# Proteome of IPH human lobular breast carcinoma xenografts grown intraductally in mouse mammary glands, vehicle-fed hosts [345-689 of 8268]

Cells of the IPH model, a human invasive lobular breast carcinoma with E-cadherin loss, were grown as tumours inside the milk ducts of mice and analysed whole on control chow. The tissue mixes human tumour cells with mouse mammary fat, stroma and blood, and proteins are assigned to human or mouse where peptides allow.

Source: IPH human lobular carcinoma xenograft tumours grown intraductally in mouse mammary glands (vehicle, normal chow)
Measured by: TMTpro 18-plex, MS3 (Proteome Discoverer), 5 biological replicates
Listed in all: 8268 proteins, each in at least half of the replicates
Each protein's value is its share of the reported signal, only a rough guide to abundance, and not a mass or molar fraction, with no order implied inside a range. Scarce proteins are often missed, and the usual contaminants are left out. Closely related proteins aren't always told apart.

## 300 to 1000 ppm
AACS from Homo sapiens
ABCE1 from Homo sapiens
ABCF1 from Homo sapiens
ABHD10 from Homo sapiens
Acadl from Mus musculus
ACADSB from Homo sapiens
ACAT1 from Homo sapiens
Acat1 from Mus musculus
ACO2 from Homo sapiens
ACOX1 from Homo sapiens
ACTN4 from Homo sapiens
ADIRF from Homo sapiens
AIMP1 from Homo sapiens
AKAP9 from Homo sapiens
Akr1b1 from Mus musculus
Aldh1l1 from Mus musculus
ALDH2 from Homo sapiens
ALDH9A1 from Homo sapiens
ALDOA from Homo sapiens
ALDOC from Homo sapiens
ALYREF from Homo sapiens
Anpep from Mus musculus
Anxa1 from Mus musculus
ANXA6 from Homo sapiens
AP2B1 from Homo sapiens
Apoe from Mus musculus
ARF4 from Homo sapiens
ARF6 from Homo sapiens
ARHGAP35 from Homo sapiens
ARPC1B from Homo sapiens
ATP1A1 from Homo sapiens
ATP2A3 from Homo sapiens
ATP5F1C from Homo sapiens
ATP5PB from Homo sapiens
ATP5PF from Homo sapiens
BCAM from Homo sapiens
BCAP31 from Homo sapiens
BCAT2 from Homo sapiens
BUB3 from Homo sapiens
BZW1 from Homo sapiens
C1QBP from Homo sapiens
C4A from Homo sapiens
C4b from Mus musculus
Ca2 from Mus musculus
Canx from Mus musculus
CAPZA1 from Homo sapiens
CAPZB from Homo sapiens
CARMIL1 from Homo sapiens
CASK from Homo sapiens
Cav1 from Mus musculus
Cavin2 from Mus musculus
CCDC6 from Homo sapiens
CCT2 from Homo sapiens
CD2AP from Homo sapiens
Cd36 from Mus musculus
CD74 from Homo sapiens
CES1 from Homo sapiens
Ces1c from Mus musculus
CFB from Homo sapiens
Cndp2 from Mus musculus
Cnn1 from Mus musculus
Col12a1 from Mus musculus
Col6a1 from Mus musculus
COL6A3 from Homo sapiens
COPG2 from Homo sapiens
Coro1a from Mus musculus
COX7C from Homo sapiens
CPNE1 from Homo sapiens
CPPED1 from Homo sapiens
CPT2 from Homo sapiens
CRAT from Homo sapiens
CRYBG1 from Homo sapiens
CTNND1 from Homo sapiens
CUL3 from Homo sapiens
CYP51A1 from Homo sapiens
DARS1 from Homo sapiens
DBI from Homo sapiens
DDOST from Homo sapiens
DDX17 from Homo sapiens
DDX21 from Homo sapiens
DDX39B from Homo sapiens
DDX3X from Homo sapiens
DHRS7 from Homo sapiens
DLD from Homo sapiens
Dlgap4 from Mus musculus
DNAJA2 from Homo sapiens
Dnm2 from Mus musculus
DPP3 from Homo sapiens
DPP7 from Homo sapiens
DSG2 from Homo sapiens
DSTN from Homo sapiens
Eea1 from Mus musculus
EFTUD2 from Homo sapiens
Ehd2 from Mus musculus
EIF2S2 from Homo sapiens
Eif3f from Mus musculus
EIF4A3 from Homo sapiens
EIF5A from Homo sapiens
EIF5B from Homo sapiens
Eno1 from Mus musculus
ERLIN2 from Homo sapiens
ERO1A from Homo sapiens
ERP29 from Homo sapiens
EVPL from Homo sapiens
EXOC7 from Homo sapiens
F2 from Mus musculus
FAM120A from Homo sapiens
Fbn1 from Mus musculus
FDPS from Homo sapiens
Fga from Mus musculus
Fgb from Mus musculus
FH from Homo sapiens
Flnb from Mus musculus
Fn1 from Mus musculus
FYCO1 from Homo sapiens
GAA from Homo sapiens
GALNT7 from Homo sapiens
Gc from Mus musculus
GDI2 from Homo sapiens
GLB1 from Homo sapiens
GLOD4 from Homo sapiens
GLTP from Homo sapiens
GOLGA2 from Homo sapiens
GOT2 from Homo sapiens
GPX1 from Homo sapiens
Gpx1 from Mus musculus
GRIPAP1 from Homo sapiens
GSS from Homo sapiens
GSTZ1 from Homo sapiens
Gstz1 from Mus musculus
GUSB from Homo sapiens
H1-2 from Mus musculus
H1-4 from Mus musculus
H1-5 from Homo sapiens
H2AC4 from Homo sapiens
H2AZ1 from Homo sapiens
H3-5 from Mus musculus
HADH from Homo sapiens
HADHB from Homo sapiens
HCCS from Homo sapiens
HEBP2 from Homo sapiens
HEXB from Homo sapiens
HIBADH from Homo sapiens
HK2 from Homo sapiens
HM13 from Homo sapiens
Hnrnpa3 from Mus musculus
Hpx from Mus musculus
HSD17B12 from Homo sapiens
HSDL2 from Homo sapiens
HSPA2 from Homo sapiens
Hspa4 from Mus musculus
HTATIP2 from Homo sapiens
HTATSF1 from Homo sapiens
Icam1 from Mus musculus
Idh2 from Mus musculus
IFI30 from Homo sapiens
IFI35 from Homo sapiens
IPO7 from Homo sapiens
IRF6 from Homo sapiens
ISG15 from Homo sapiens
Itih4 from Mus musculus
ITPR3 from Homo sapiens
JPT2 from Homo sapiens
KARS1 from Homo sapiens
KHSRP from Homo sapiens
KIF13B from Homo sapiens
KLC1 from Homo sapiens
Lamc1 from Mus musculus
LARP7 from Homo sapiens
LARS1 from Homo sapiens
LCN2 from Homo sapiens
Lcp1 from Mus musculus
Ldha from Mus musculus
LDHA from Homo sapiens
LGALS3 from Homo sapiens
LRBA from Homo sapiens
LRPAP1 from Homo sapiens
LTA4H from Homo sapiens
LZTFL1 from Homo sapiens
MACF1 from Homo sapiens
MAGED2 from Homo sapiens
MAGOHB from Homo sapiens
MBOAT7 from Homo sapiens
MCCC1 from Homo sapiens
MCCC2 from Homo sapiens
MDH1 from Homo sapiens
Me1 from Mus musculus
MLPH from Homo sapiens
MOGS from Homo sapiens
MTHFD1 from Homo sapiens
MTPN from Homo sapiens
MVK from Homo sapiens
Mvp from Mus musculus
MYO5B from Homo sapiens
Naca from Mus musculus
NAGLU from Homo sapiens
NAMPT from Homo sapiens
NAXE from Homo sapiens
NCAM2 from Homo sapiens
Nckap1 from Mus musculus
NDUFS1 from Homo sapiens
NHERF1 from Homo sapiens
NIT2 from Homo sapiens
NNT from Homo sapiens
Npl from Mus musculus
NPLOC4 from Homo sapiens
NSUN2 from Homo sapiens
NUDC from Homo sapiens
NUFIP2 from Homo sapiens
NUP214 from Homo sapiens
NUP93 from Homo sapiens
NVL from Homo sapiens
P4hb from Mus musculus
PABPC4 from Homo sapiens
PAPOLA from Homo sapiens
PARP9 from Homo sapiens
PAXX from Homo sapiens
Pcbp2 from Mus musculus
Pccb from Mus musculus
PDE5A from Homo sapiens
Pdia4 from Mus musculus
Pdia6 from Mus musculus
PDLIM1 from Homo sapiens
PEX19 from Homo sapiens
PHB2 from Homo sapiens
PITRM1 from Homo sapiens
PNP from Homo sapiens
Polr2a from Mus musculus
PON2 from Homo sapiens
POR from Homo sapiens
PPA1 from Homo sapiens
PPL from Homo sapiens
PPM1G from Homo sapiens
Ppm1g from Mus musculus
PPP2R5A from Homo sapiens
Prdx1 from Mus musculus
PRDX2 from Homo sapiens
Prdx6 from Mus musculus
PREB from Homo sapiens
Prelp from Mus musculus
PRKAR1A from Homo sapiens
PRRC2C from Homo sapiens
Prx from Mus musculus
PSMA5 from Homo sapiens
PSMC6 from Homo sapiens
PSPH from Homo sapiens
PTPN1 from Homo sapiens
QARS1 from Homo sapiens
RAB10 from Homo sapiens
RAB11FIP1 from Homo sapiens
Rab1b from Mus musculus
RAB25 from Homo sapiens
RAB27B from Homo sapiens
RAB35 from Homo sapiens
RAB5B from Homo sapiens
RANBP2 from Homo sapiens
RBM12 from Homo sapiens
Rbm17 from Mus musculus
RBM39 from Homo sapiens
RCC1 from Homo sapiens
RIDA from Homo sapiens
RNH1 from Homo sapiens
Rnh1 from Mus musculus
RNPEP from Homo sapiens
RPL19 from Homo sapiens
RPL23 from Homo sapiens
RPL24 from Homo sapiens
RPL28 from Homo sapiens
RPL5 from Homo sapiens
RPLP2 from Homo sapiens
RPS11 from Homo sapiens
RPS17 from Homo sapiens
RPS2 from Homo sapiens
RPS25 from Homo sapiens
RPS6 from Homo sapiens
RPS8 from Homo sapiens
RPS9 from Homo sapiens
RSL1D1 from Homo sapiens
RTCA from Homo sapiens
Ruvbl1 from Mus musculus
S100A13 from Homo sapiens
S100A14 from Homo sapiens
SAMHD1 from Homo sapiens
SCP2 from Homo sapiens
SEC63 from Homo sapiens
SEPTIN7 from Homo sapiens
SEPTIN9 from Homo sapiens
Serpina6 from Mus musculus
SERPINB1 from Homo sapiens
SHTN1 from Homo sapiens
SLC25A5 from Homo sapiens
SLC38A1 from Homo sapiens
SLK from Homo sapiens
Sncg from Mus musculus
SNRPD2 from Homo sapiens
SNX2 from Homo sapiens
SNX3 from Homo sapiens
Snx6 from Mus musculus
SON from Homo sapiens
SPR from Homo sapiens
Spta1 from Mus musculus
Sptan1 from Mus musculus
SPTBN2 from Homo sapiens
SQOR from Homo sapiens
SRP68 from Homo sapiens
SRSF1 from Homo sapiens
STAT3 from Homo sapiens
STRAP from Homo sapiens
SVIL from Homo sapiens
SYNCRIP from Homo sapiens
Tgfbi from Mus musculus
THRAP3 from Homo sapiens
TKT from Homo sapiens
TLN1 from Homo sapiens
TMED2 from Homo sapiens
Tmed9 from Mus musculus
TMEM205 from Homo sapiens
TMEM263 from Homo sapiens
TMOD3 from Homo sapiens
TMT1A from Homo sapiens
TNKS1BP1 from Homo sapiens
TOMM70 from Homo sapiens
TOP1 from Homo sapiens
TOR1AIP2 from Homo sapiens
TPD52 from Homo sapiens
TPD52L2 from Homo sapiens
Tpm4 from Mus musculus
TRIM25 from Homo sapiens
TRIM28 from Homo sapiens
TSC22D1 from Homo sapiens
TUBB from Homo sapiens
TXN from Homo sapiens
TXNDC5 from Homo sapiens
TXNRD1 from Homo sapiens
U2AF2 from Homo sapiens
UBA6 from Homo sapiens
UBA7 from Homo sapiens
UGGT1 from Homo sapiens
UQCRB from Homo sapiens
Vps29 from Mus musculus
Vwa5a from Mus musculus
WDR1 from Homo sapiens
YBX2 from Homo sapiens
YWHAB from Homo sapiens
Ywhaz from Mus musculus